# Efcab14 (EF-hand calcium binding domain 14), Rattus norvegicus

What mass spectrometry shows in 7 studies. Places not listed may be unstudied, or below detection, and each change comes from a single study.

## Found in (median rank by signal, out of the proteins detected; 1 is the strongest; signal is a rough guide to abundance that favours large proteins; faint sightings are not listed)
• INS-1 cells: rank 2300 of 5000 (1 study)
• INS-1E cells: rank 4100 of 10000 (1 study)
• submandibular gland: rank 3100 of 4700 (1 study)
• neurointermediate lobe of pituitary: rank 4400 of 7300 (2 studies, 3800 to 5000)

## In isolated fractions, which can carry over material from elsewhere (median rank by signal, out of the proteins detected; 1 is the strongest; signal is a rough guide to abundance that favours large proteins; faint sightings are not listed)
• INS-1E cells, membranes: rank 1900 of 9300 (1 study)

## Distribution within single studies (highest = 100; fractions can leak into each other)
• fractions of INS-1E cells: membranes 100, whole 34, nucleus 11, cytoplasm 6

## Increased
• NHE6 knockout vs wild type [hippocampus of young (1.5-month-old) male rats]: 1.4× (n=7)
• NHE6 knockout vs wild type [hippocampus of 8.5-month-old male rats]: 1.4× (n=7)

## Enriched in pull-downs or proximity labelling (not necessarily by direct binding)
• UV crosslinking vs no UV, after pacSph labelling [streptavidin pull-downs of pacSph-labelled sphingolipid-protein complexes from Sgpl1-knockout rat Ins1E cells]: 5.1× (n=4, technical repeats)

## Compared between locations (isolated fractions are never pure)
• cytoplasm vs total lysate [Rattus norvegicus INS-1E cells]: 8.6× lower (n=3)
• membrane fraction vs total lysate [Rattus norvegicus INS-1E cells]: 2.4× higher (n=3)
• nucleus vs total lysate [Rattus norvegicus INS-1E cells]: 3.3× lower (n=3)